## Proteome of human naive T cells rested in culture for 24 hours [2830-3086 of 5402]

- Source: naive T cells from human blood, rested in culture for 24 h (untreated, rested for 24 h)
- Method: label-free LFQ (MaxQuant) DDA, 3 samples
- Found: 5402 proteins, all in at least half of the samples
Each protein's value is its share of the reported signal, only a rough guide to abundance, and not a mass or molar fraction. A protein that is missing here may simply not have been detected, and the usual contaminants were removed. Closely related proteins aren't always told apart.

| rank | symbol | name | abundance (ppm) |
| --- | --- | --- | --- |
| 2830 | ATP2A2 | Sarcoplasmic/endoplasmic reticulum calcium ATPase 2 | 20 |
| 2831 | COA6 | Cytochrome c oxidase assembly factor 6 homolog | 20 |
| 2832 | MRPL45 | Large ribosomal subunit protein mL45 | 20 |
| 2833 | UIMC1 | BRCA1-A complex subunit RAP80 | 19 |
| 2834 | NDUFB1 | NADH dehydrogenase [ubiquinone] 1 beta subcomplex subunit 1 | 19 |
| 2835 | CCDC93 | Coiled-coil domain-containing protein 93 | 19 |
| 2836 | TSG101 | Tumor susceptibility gene 101 protein | 19 |
| 2837 | RSF1 | Remodeling and spacing factor 1 | 19 |
| 2838 | ASPSCR1 | Tether containing UBX domain for GLUT4 | 19 |
| 2839 | YARS2 | Tyrosine--tRNA ligase, mitochondrial | 19 |
| 2840 | SP1 | Transcription factor Sp1 | 19 |
| 2841 | DDAH2 | Putative hydrolase DDAH2 | 19 |
| 2842 | CWC27 | Spliceosome-associated protein CWC27 homolog | 19 |
| 2843 | GGCT | Gamma-glutamylcyclotransferase | 19 |
| 2844 | DMAP1 | DNA methyltransferase 1-associated protein 1 | 19 |
| 2845 | ELMO2 | Engulfment and cell motility protein 2 | 19 |
| 2846 | PSME3IP1 | PSME3-interacting protein | 19 |
| 2847 | RDH13 | Retinol dehydrogenase 13 | 19 |
| 2848 | INTS7 | Integrator complex subunit 7 | 19 |
| 2849 | POP1 | Ribonucleases P/MRP protein subunit POP1 | 19 |
| 2850 | UBXN6 | UBX domain-containing protein 6 | 19 |
| 2851 | RRP8 | Ribosomal RNA-processing protein 8 | 19 |
| 2852 | ZNF706 | Zinc finger protein 706 | 19 |
| 2853 | RPF2 | Ribosome production factor 2 homolog | 19 |
| 2854 | PDPK1/PDPK2P | 3-phosphoinositide-dependent protein kinase 1 | 19 |
| 2855 | MALT1 | Mucosa-associated lymphoid tissue lymphoma translocation protein 1 | 19 |
| 2856 | SPG7 | Mitochondrial inner membrane m-AAA protease component paraplegin | 19 |
| 2857 | TBC1D17 | TBC1 domain family member 17 | 19 |
| 2858 | MRPS34 | Small ribosomal subunit protein mS34 | 19 |
| 2859 | WDR89 | WD repeat-containing protein 89 | 19 |
| 2860 | SCAF11 | Protein SCAF11 | 19 |
| 2861 | SSR1 | Translocon-associated protein subunit alpha | 19 |
| 2862 | SHC1 | SHC-transforming protein 1 | 19 |
| 2863 | PWP1 | Periodic tryptophan protein 1 homolog | 19 |
| 2864 | LAMTOR3 | Ragulator complex protein LAMTOR3 | 19 |
| 2865 | AIDA | Axin interactor, dorsalization-associated protein | 19 |
| 2866 | PTPN23 | Tyrosine-protein phosphatase non-receptor type 23 | 19 |
| 2867 | RHOT1 | Mitochondrial Rho GTPase 1 | 19 |
| 2868 | USP3 | Ubiquitin carboxyl-terminal hydrolase 3 | 19 |
| 2869 | EIF2B4 | Translation initiation factor eIF2B subunit delta | 19 |
| 2870 | RRAGA | Ras-related GTP-binding protein A | 19 |
| 2871 | PPP2R2D | Serine/threonine-protein phosphatase 2A 55 kDa regulatory subunit B delta isoform | 19 |
| 2872 | KYAT1 | Kynurenine--oxoglutarate transaminase 1 | 19 |
| 2873 | GPATCH8 | G patch domain-containing protein 8 | 19 |
| 2874 | MRPL13 | Large ribosomal subunit protein uL13m | 19 |
| 2875 | CDK9 | Cyclin-dependent kinase 9 | 19 |
| 2876 | MRPL27 | Large ribosomal subunit protein bL27m | 19 |
| 2877 | IGHV3OR16-12 | Immunoglobulin heavy variable 3/OR16-12 (non-functional) | 19 |
| 2878 | RCAN3 | Calcipressin-3 | 19 |
| 2879 | EIPR1 | EARP and GARP complex-interacting protein 1 | 19 |
| 2880 | MRPL47 | Large ribosomal subunit protein uL29m | 19 |
| 2881 | APOBEC3C | DNA dC->dU-editing enzyme APOBEC-3C | 18 |
| 2882 | PPP3CC | Serine/threonine-protein phosphatase 2B catalytic subunit gamma isoform | 18 |
| 2883 | TRMT61A | tRNA (adenine(58)-N(1))-methyltransferase catalytic subunit TRMT61A | 18 |
| 2884 | VRK3 | Serine/threonine-protein kinase VRK3 | 18 |
| 2885 | KMT2A | Histone-lysine N-methyltransferase 2A | 18 |
| 2886 | ISCU | Iron-sulfur cluster assembly enzyme ISCU | 18 |
| 2887 | SERPINF2 | Alpha-2-antiplasmin | 18 |
| 2888 | MT1X | Metallothionein-1X | 18 |
| 2889 | POFUT1 | GDP-fucose protein O-fucosyltransferase 1 | 18 |
| 2890 | AP1G2 | AP-1 complex subunit gamma-like 2 | 18 |
| 2891 | AP1S2 | AP-1 complex subunit sigma-2 | 18 |
| 2892 | ITIH3 | Inter-alpha-trypsin inhibitor heavy chain H3 | 18 |
| 2893 | ZGPAT | Zinc finger CCCH-type with G patch domain-containing protein | 18 |
| 2894 | PIH1D1 | PIH1 domain-containing protein 1 | 18 |
| 2895 | HOOK3 | Protein Hook homolog 3 | 18 |
| 2896 | ADISSP | Adipose-secreted signaling protein | 18 |
| 2897 | TRAPPC1 | Trafficking protein particle complex subunit 1 | 18 |
| 2898 | GPKOW | G-patch domain and KOW motifs-containing protein | 18 |
| 2899 | METTL6 | Methyltransferase 6, tRNA N3-cytidine | 18 |
| 2900 | FCSK | L-fucose kinase | 18 |
| 2901 | PYCR2 | Pyrroline-5-carboxylate reductase 2 | 18 |
| 2902 | FAHD2A | Oxaloacetate tautomerase FAHD2A, mitochondrial | 18 |
| 2903 | GALK2 | N-acetylgalactosamine kinase | 18 |
| 2904 | AARS2 | Alanine--tRNA ligase, mitochondrial | 18 |
| 2905 | HECTD1 | E3 ubiquitin-protein ligase HECTD1 | 18 |
| 2906 | RAB27A | Ras-related protein Rab-27A | 18 |
| 2907 | PAIP1 | Polyadenylate-binding protein-interacting protein 1 | 18 |
| 2908 | SIT1 | Signaling threshold-regulating transmembrane adapter 1 | 18 |
| 2909 | CYP20A1 | Cytochrome P450 20A1 | 18 |
| 2910 | CHLSN | Protein cholesin | 18 |
| 2911 | IRF2BPL | Probable E3 ubiquitin-protein ligase IRF2BPL | 18 |
| 2912 | ARMC8 | Armadillo repeat-containing protein 8 | 18 |
| 2913 | CIAO3 | Cytosolic iron-sulfur assembly component 3 | 18 |
| 2914 | WDR46 | WD repeat-containing protein 46 | 18 |
| 2915 | TSR1 | Pre-rRNA-processing protein TSR1 homolog | 18 |
| 2916 | ISCA2 | Iron-sulfur cluster assembly 2 homolog, mitochondrial | 18 |
| 2917 | BAG5 | BAG family molecular chaperone regulator 5 | 18 |
| 2918 | SVIL | Supervillin | 18 |
| 2919 | SFXN3 | Sideroflexin-3 | 18 |
| 2920 | LLPH | Protein LLP homolog | 18 |
| 2921 | CHMP1A | Charged multivesicular body protein 1a | 18 |
| 2922 | MRPS23 | Small ribosomal subunit protein mS23 | 18 |
| 2923 | ALKBH5 | RNA demethylase ALKBH5 | 18 |
| 2924 | AAAS | Aladin | 18 |
| 2925 | UBE2G1 | Ubiquitin-conjugating enzyme E2 G1 | 18 |
| 2926 | RHEB | GTP-binding protein Rheb | 18 |
| 2927 | NGLY1 | Peptide-N(4)-(N-acetyl-beta-glucosaminyl)asparagine amidase | 18 |
| 2928 | KDM3B | Lysine-specific demethylase 3B | 18 |
| 2929 | GSK3A | Glycogen synthase kinase-3 alpha | 18 |
| 2930 | CIAO2B | Cytosolic iron-sulfur assembly component 2B | 18 |
| 2931 | PPP2R5A | Serine/threonine-protein phosphatase 2A 56 kDa regulatory subunit alpha isoform | 18 |
| 2932 | POLR2L | DNA-directed RNA polymerases I, II, and III subunit RPABC5 | 18 |
| 2933 | ATXN3 | Ataxin-3 | 18 |
| 2934 | F12 | Coagulation factor XII | 18 |
| 2935 | WDR70 | WD repeat-containing protein 70 | 18 |
| 2936 | LIMA1 | LIM domain and actin-binding protein 1 | 18 |
| 2937 | POLR1D | DNA-directed RNA polymerases I and III subunit RPAC2 | 17 |
| 2938 | CHMP2A | Charged multivesicular body protein 2a | 17 |
| 2939 | CC2D1A | Coiled-coil and C2 domain-containing protein 1A | 17 |
| 2940 | NT5C3A | Cytosolic 5'-nucleotidase 3A | 17 |
| 2941 | PRRC2A | Protein PRRC2A | 17 |
| 2942 | CTSS | Cathepsin S | 17 |
| 2943 | KANSL1 | KAT8 regulatory NSL complex subunit 1 | 17 |
| 2944 | RABGAP1 | Rab GTPase-activating protein 1 | 17 |
| 2945 | AMDHD2 | N-acetylglucosamine-6-phosphate deacetylase | 17 |
| 2946 | RPE | Ribulose-phosphate 3-epimerase | 17 |
| 2947 | CRBN | Protein cereblon | 17 |
| 2948 | CISD2 | CDGSH iron-sulfur domain-containing protein 2 | 17 |
| 2949 | MCM5 | DNA replication licensing factor MCM5 | 17 |
| 2950 | ARID1B | AT-rich interactive domain-containing protein 1B | 17 |
| 2951 | ALDH3A2 | Aldehyde dehydrogenase family 3 member A2 | 17 |
| 2952 | VPS26C | Vacuolar protein sorting-associated protein 26C | 17 |
| 2953 | UNC119B | Protein unc-119 homolog B | 17 |
| 2954 | RAP2B | Ras-related protein Rap-2b | 17 |
| 2955 | ISY1 | Pre-mRNA-splicing factor ISY1 homolog | 17 |
| 2956 | CYBC1 | Cytochrome b-245 chaperone 1 | 17 |
| 2957 | TMED2 | Transmembrane emp24 domain-containing protein 2 | 17 |
| 2958 | SRP19 | Signal recognition particle 19 kDa protein | 17 |
| 2959 | CD28 | T-cell-specific surface glycoprotein CD28 | 17 |
| 2960 | FOXO1 | Forkhead box protein O1 | 17 |
| 2961 | RTF2 | Replication termination factor 2 | 17 |
| 2962 | IDE | Insulin-degrading enzyme | 17 |
| 2963 | MRPL19 | Large ribosomal subunit protein bL19m | 17 |
| 2964 | TRANK1 | TPR and ankyrin repeat-containing protein 1 | 17 |
| 2965 | DDX50 | ATP-dependent RNA helicase DDX50 | 17 |
| 2966 | CPN2 | Carboxypeptidase N subunit 2 | 17 |
| 2967 | TOR1A | Torsin-1A | 17 |
| 2968 | CCNK | Cyclin-K | 17 |
| 2969 | PFN2 | Profilin | 17 |
| 2970 | RPL26L1 | Ribosomal protein uL24-like | 17 |
| 2971 | RNASEH2B | Ribonuclease H2 subunit B | 17 |
| 2972 | IRF2BP1 | Interferon regulatory factor 2-binding protein 1 | 17 |
| 2973 | GBP5 | Guanylate-binding protein 5 | 17 |
| 2974 | SIRT5 | NAD-dependent protein deacylase sirtuin-5, mitochondrial | 17 |
| 2975 | ERGIC1 | Endoplasmic reticulum-Golgi intermediate compartment protein 1 | 17 |
| 2976 | REEP5 | Receptor expression-enhancing protein 5 | 17 |
| 2977 | MRPL38 | Large ribosomal subunit protein mL38 | 17 |
| 2978 | NLRP1 | NACHT, LRR and PYD domains-containing protein 1 | 17 |
| 2979 | SEC14L2 | SEC14-like protein 2 | 17 |
| 2980 | MYO1A | Unconventional myosin-Ia | 17 |
| 2981 | OTULIN | Ubiquitin thioesterase otulin | 17 |
| 2982 | HGH1 | Protein HGH1 homolog | 17 |
| 2983 | CALU | Calumenin | 17 |
| 2984 | VAPB | Vesicle-associated membrane protein-associated protein B/C | 17 |
| 2985 | ITPR3 | Inositol 1,4,5-trisphosphate-gated calcium channel ITPR3 | 17 |
| 2986 | SUDS3 | Sin3 histone deacetylase corepressor complex component SDS3 | 17 |
| 2987 | FYCO1 | FYVE and coiled-coil domain-containing protein 1 | 17 |
| 2988 | BLOC1S4 | Biogenesis of lysosome-related organelles complex 1 subunit 4 | 17 |
| 2989 | TBC1D22A | TBC1 domain family member 22A | 17 |
| 2990 | BLOC1S1 | Biogenesis of lysosome-related organelles complex 1 subunit 1 | 17 |
| 2991 | TUBGCP3 | Gamma-tubulin complex component 3 | 17 |
| 2992 | PCF11 | Pre-mRNA cleavage complex 2 protein Pcf11 | 17 |
| 2993 | SMARCA4 | SWI/SNF-related matrix-associated actin-dependent regulator of chromatin subfamily A member 4 | 17 |
| 2994 | SEC62 | Translocation protein SEC62 | 17 |
| 2995 | PPHLN1 | Periphilin-1 | 17 |
| 2996 | VPS39 | Vam6/Vps39-like protein | 17 |
| 2997 | POLR2D | DNA-directed RNA polymerase II subunit RPB4 | 17 |
| 2998 | NR2C2AP | Nuclear receptor 2C2-associated protein | 17 |
| 2999 | RRP7A | Ribosomal RNA-processing protein 7 homolog A | 17 |
| 3000 | EIF4EBP2 | Eukaryotic translation initiation factor 4E-binding protein 2 | 17 |
| 3001 | PICALM | Phosphatidylinositol-binding clathrin assembly protein | 17 |
| 3002 | SERPINA4 | Kallistatin | 16 |
| 3003 | TACC1 | Transforming acidic coiled-coil-containing protein 1 | 16 |
| 3004 | MYD88 | Myeloid differentiation primary response protein MyD88 | 16 |
| 3005 | DAP3 | Small ribosomal subunit protein mS29 | 16 |
| 3006 | DNAJC11 | DnaJ homolog subfamily C member 11 | 16 |
| 3007 | PREX1 | Phosphatidylinositol 3,4,5-trisphosphate-dependent Rac exchanger 1 protein | 16 |
| 3008 | COMMD8 | COMM domain-containing protein 8 | 16 |
| 3009 | CD38 | ADP-ribosyl cyclase/cyclic ADP-ribose hydrolase 1 | 16 |
| 3010 | NAPG | Gamma-soluble NSF attachment protein | 16 |
| 3011 | DCTPP1 | dCTP pyrophosphatase 1 | 16 |
| 3012 | LSM5 | U6 snRNA-associated Sm-like protein LSm5 | 16 |
| 3013 | ABT1 | Activator of basal transcription 1 | 16 |
| 3014 | MBP | Myelin basic protein | 16 |
| 3015 | FGFR1OP2 | FGFR1 oncogene partner 2 | 16 |
| 3016 | COX7A2L | Cytochrome c oxidase subunit 7A2-like, mitochondrial | 16 |
| 3017 | ARFIP1 | Arfaptin-1 | 16 |
| 3018 | GPALPP1 | GPALPP motifs-containing protein 1 | 16 |
| 3019 | TRAPPC6B | Trafficking protein particle complex subunit 6B | 16 |
| 3020 | NUDT2 | Bis(5'-nucleosyl)-tetraphosphatase [asymmetrical] | 16 |
| 3021 | DDX49 | Probable ATP-dependent RNA helicase DDX49 | 16 |
| 3022 | TRIM56 | E3 ubiquitin-protein ligase TRIM56 | 16 |
| 3023 | POLR3A | DNA-directed RNA polymerase III subunit RPC1 | 16 |
| 3024 | BTAF1 | TATA-binding protein-associated factor 172 | 16 |
| 3025 | COQ5 | 2-methoxy-6-polyprenyl-1,4-benzoquinol methylase, mitochondrial | 16 |
| 3026 | RIOK1 | Serine/threonine-protein kinase RIO1 | 16 |
| 3027 | USF1 | Upstream stimulatory factor 1 | 16 |
| 3028 | UTP6 | U3 small nucleolar RNA-associated protein 6 homolog | 16 |
| 3029 | DHX16 | Pre-mRNA-splicing factor ATP-dependent RNA helicase DHX16 | 16 |
| 3030 | USP25 | Ubiquitin carboxyl-terminal hydrolase 25 | 16 |
| 3031 | SDF2L1 | Stromal cell-derived factor 2-like protein 1 | 16 |
| 3032 | TXNL4A | Thioredoxin-like protein 4A | 16 |
| 3033 | MMTAG2 | Multiple myeloma tumor-associated protein 2 | 16 |
| 3034 | PGP | Glycerol-3-phosphate phosphatase | 16 |
| 3035 | LCMT1 | Leucine carboxyl methyltransferase 1 | 16 |
| 3036 | BCL9L | B-cell CLL/lymphoma 9-like protein | 16 |
| 3037 | PIK3C3 | Phosphatidylinositol 3-kinase catalytic subunit type 3 | 16 |
| 3038 | RHOF | Rho-related GTP-binding protein RhoF | 16 |
| 3039 | LZTFL1 | Leucine zipper transcription factor-like protein 1 | 16 |
| 3040 | UBE3C | Ubiquitin-protein ligase E3C | 16 |
| 3041 | ARID2 | AT-rich interactive domain-containing protein 2 | 16 |
| 3042 | MT-ATP8 | ATP synthase F(0) complex subunit 8 | 16 |
| 3043 | MAU2 | MAU2 chromatid cohesion factor homolog | 16 |
| 3044 | ZC3H13 | Zinc finger CCCH domain-containing protein 13 | 16 |
| 3045 | UBE2L6 | Ubiquitin/ISG15-conjugating enzyme E2 L6 | 16 |
| 3046 | BAG2 | BAG family molecular chaperone regulator 2 | 16 |
| 3047 | CLASP2 | CLIP-associating protein 1 | 16 |
| 3048 | RBM33 | RNA-binding protein 33 | 16 |
| 3049 | TRMT1L | tRNA (guanine(27)-N(2))-dimethyltransferase | 16 |
| 3050 | FETUB | Fetuin-B | 16 |
| 3051 | MRPL58 | Large ribosomal subunit protein mL62 | 16 |
| 3052 | TNIP1 | TNFAIP3-interacting protein 1 | 16 |
| 3053 | INPP4B | Inositol polyphosphate 4-phosphatase type II | 16 |
| 3054 | VWA5A | von Willebrand factor A domain-containing protein 5A | 16 |
| 3055 | ELP2 | Elongator complex protein 2 | 16 |
| 3056 | NFATC1 | Nuclear factor of activated T-cells, cytoplasmic 1 | 16 |
| 3057 | OTUD4 | OTU domain-containing protein 4 | 16 |
| 3058 | SYTL1 | Synaptotagmin-like protein 1 | 16 |
| 3059 | TMEM33 | Transmembrane protein 33 | 16 |
| 3060 | HYPK | Huntingtin-interacting protein K | 16 |
| 3061 | MIDEAS | Mitotic deacetylase-associated SANT domain protein | 16 |
| 3062 | MCU | Calcium uniporter protein, mitochondrial | 16 |
| 3063 | GAA | Lysosomal alpha-glucosidase | 16 |
| 3064 | MTX1 | Metaxin-1 | 16 |
| 3065 | SLC25A40 | Mitochondrial glutathione transporter SLC25A40 | 16 |
| 3066 | COL6A1 | Collagen alpha-1(VI) chain | 16 |
| 3067 | CTSA | Lysosomal protective protein | 16 |
| 3068 | TTC9 | Tetratricopeptide repeat protein 9A | 16 |
| 3069 | ERCC5 | DNA excision repair protein ERCC-5 | 15 |
| 3070 | PGRMC1 | Membrane-associated progesterone receptor component 1 | 15 |
| 3071 | TAF5 | Transcription initiation factor TFIID subunit 5 | 15 |
| 3072 | COMMD5 | COMM domain-containing protein 5 | 15 |
| 3073 | POLDIP2 | Polymerase delta-interacting protein 2 | 15 |
| 3074 | MRPS7 | Small ribosomal subunit protein uS7m | 15 |
| 3075 | ITCH | E3 ubiquitin-protein ligase Itchy homolog | 15 |
| 3076 | ITPR2 | Inositol 1,4,5-trisphosphate-gated calcium channel ITPR2 | 15 |
| 3077 | CMSS1 | Protein CMSS1 | 15 |
| 3078 | ARFGAP1 | ADP-ribosylation factor GTPase-activating protein 1 | 15 |
| 3079 | NT5C2 | Cytosolic purine 5'-nucleotidase | 15 |
| 3080 | BZW2 | eIF5-mimic protein 1 | 15 |
| 3081 | YTHDF1 | YTH domain-containing family protein 1 | 15 |
| 3082 | AATF | Protein AATF | 15 |
| 3083 | TBCD | Tubulin-specific chaperone D | 15 |
| 3084 | CD37 | Leukocyte antigen CD37 | 15 |
| 3085 | PAXBP1 | PAX3- and PAX7-binding protein 1 | 15 |
| 3086 | NGDN | Neuroguidin | 15 |